## Protein MON2 homolog (MON2), Gallus gallus [A0A1D5P2W5]

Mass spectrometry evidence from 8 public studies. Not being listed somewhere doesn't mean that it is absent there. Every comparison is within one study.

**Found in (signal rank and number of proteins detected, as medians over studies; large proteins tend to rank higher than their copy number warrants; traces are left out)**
brain; no. 1200 of 6300 (1 study)
bursa of Fabricius (Gallus gallus with Reticuloendotheliosis virus); no. 2000 of 5600 (1 study)
liver; no. 2000 of 5300 (1 study)
embryonic fibroblasts; no. 1400 of 2300 (1 study)
chondrogenic micromass culture; no. 2400 of 5900 (1 study)
DT40 cells; no. 2800 of 5100 (2 studies, 2800 to 2900)
midbrain; no. 3200 of 5800 (1 study)